## Trypanosoma cruzi Tc00.1047053506563.40 Tubulin beta chain

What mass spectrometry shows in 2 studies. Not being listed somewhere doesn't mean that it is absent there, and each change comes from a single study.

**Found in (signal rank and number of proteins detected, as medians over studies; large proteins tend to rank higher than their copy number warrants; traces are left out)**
epimastigotes; #1 of 7500 (1 study)
trypomastigotes; #1 of 3400 (1 study)
cultured cells; #1 of 1900 (1 study)
amastigotes; #2 of 4700 (1 study)